Title: DERL3, Derlin-3 in Homo sapiens

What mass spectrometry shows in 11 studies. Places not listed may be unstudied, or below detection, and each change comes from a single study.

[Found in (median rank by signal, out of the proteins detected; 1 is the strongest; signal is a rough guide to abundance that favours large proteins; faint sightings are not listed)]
• bone marrow plasma cells  no. 2200 of 4900 (2 studies, 820 to 3600)
• nasal mucosa  no. 2000 of 4000 (1 study)
• breast  no. 3900 of 7300 (1 study)
• jejunal mucosa  no. 3900 of 6400 (1 study)
• pancreatic tumor  no. 4600 of 7600 (1 study)
• mobilized peripheral blood CD34+ cells  no. 5600 of 8300 (1 study)

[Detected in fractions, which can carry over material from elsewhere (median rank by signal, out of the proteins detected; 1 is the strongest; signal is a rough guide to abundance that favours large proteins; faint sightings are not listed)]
• myeloma plasma cells, cell surface  no. 290 of 2000 (1 study)

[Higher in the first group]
• colon mucosa from surgical resections of humans | inflamed Crohn's disease vs non-IBD control | 2.5-fold (n=8)
• human K029A melanoma cells | chronic BRAF-inhibitor resistant vs parental, both DMSO-treated | 1.6-fold (n=3)
• human MM.1S multiple myeloma cells | palbociclib (24 h) vs DMSO | 1.7-fold (n=2)

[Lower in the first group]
• surgically resected breast tissue from patients with triple-negative breast cancer | triple-negative breast tumor vs matched adjacent non-tumor tissue | 2.8-fold (n=9)
• human jejunal enteroids derived from adult stem cells | apical-out suspension culture vs Matrigel culture, both in differentiation medium for 6 days | quantified only in Matrigel enteroids (n=4)

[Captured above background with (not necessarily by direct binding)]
• anti-Cav-1 pull-downs from human XG-21 myeloma cells vs anti-IgG isotype control pull-downs from human XG-21 myeloma cells | Cav-1 pull-down vs IgG isotype control pull-down | quantified only in Cav-1 IP (n=5)